Rattus norvegicus Iqgap3, IQ motif containing GTPase activating protein 3 [D3ZCS4]

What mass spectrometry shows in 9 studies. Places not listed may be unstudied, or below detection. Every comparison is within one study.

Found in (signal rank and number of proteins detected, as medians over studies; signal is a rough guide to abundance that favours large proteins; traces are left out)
- RCS cells | no. 580 of 3400 (1 study)
- astrocytes | no. 1100 of 3700 (1 study)
- primitive heart tube | no. 1800 of 7100 (1 study)
- heart primordium | no. 2200 of 7200 (1 study)
- PC12 cells | no. 2100 of 3600 (1 study)
- R28 cells | no. 2400 of 4200 (1 study)
- INS-1 cells | no. 3000 of 5000 (1 study)
- INS-1E cells | no. 5400 of 10000 (1 study)

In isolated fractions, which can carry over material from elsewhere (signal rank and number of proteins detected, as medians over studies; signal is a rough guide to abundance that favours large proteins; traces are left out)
- L6 myoblasts, membranes | no. 1000 of 6200 (1 study)

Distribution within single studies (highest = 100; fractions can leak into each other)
- fractions of INS-1E cells: cytoplasm 100, nucleus 39, whole 39, membranes 18

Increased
- bile acid diet (1% w/w, 10 days) vs control diet [colonic epithelial cells isolated from male Wistar Munich rats]: 1.4x (n=5)

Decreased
- 1 day of differentiation vs undifferentiated myoblasts [membrane-enriched fraction of rat L6 myoblast cell line differentiated into myotubes]: 1.7x (n=3)
- 3 days of differentiation vs undifferentiated myoblasts [membrane-enriched fraction of rat L6 myoblast cell line differentiated into myotubes]: 2.9x (n=3)
- 7-day myotubes vs undifferentiated myoblasts [membrane-enriched fraction of rat L6 myoblast cell line differentiated into myotubes]: 2.8x (n=3)

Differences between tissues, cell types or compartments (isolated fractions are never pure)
- cytoplasm vs total lysate [Rattus norvegicus INS-1E cells]: 2x higher (n=3)
- membrane fraction vs total lysate [Rattus norvegicus INS-1E cells]: 2.7x lower (n=3)